**HMGCS1 Hydroxymethylglutaryl-CoA synthase, Gallus gallus**

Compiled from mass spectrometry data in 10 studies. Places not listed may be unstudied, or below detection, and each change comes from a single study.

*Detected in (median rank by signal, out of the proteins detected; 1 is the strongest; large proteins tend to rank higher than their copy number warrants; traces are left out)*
DT40 cells: #290 of 5100 (2 studies, 190 to 380)
liver: #300 of 5300 (1 study)
embryonic fibroblasts: #250 of 2300 (1 study)
brain: #410 of 6300 (1 study)
chondrogenic micromass culture: #500 of 5900 (1 study)
DF-1 cells (Gallus gallus with Infectious bursal disease virus): #360 of 2900 (1 study)
DF-1 cells: #400 of 2800 (1 study)
midbrain: #920 of 5800 (1 study)
bursa of Fabricius (Gallus gallus with Reticuloendotheliosis virus): #1300 of 5600 (1 study)

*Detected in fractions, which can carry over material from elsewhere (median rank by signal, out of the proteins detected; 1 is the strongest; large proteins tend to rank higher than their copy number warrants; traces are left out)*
DT40 cells, chromatin: #570 of 4200 (1 study)

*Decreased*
day 15 vs day 1 of chondrogenic culture, in chondrogenic micromass cultures from chicken embryonic limb bud chondroprogenitor cells: 3.5x (n=3)
day 6 vs day 1 of chondrogenic culture, in chondrogenic micromass cultures from chicken embryonic limb bud chondroprogenitor cells: 2.3x (n=3)

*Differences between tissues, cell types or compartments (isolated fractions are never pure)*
migrasomes (collagen) vs cell body, in Gallus gallus embryo cells: 3.9x lower (n=3)
migrasomes (trypsin) vs cell body, in Gallus gallus embryo cells: 3.9x lower (n=2)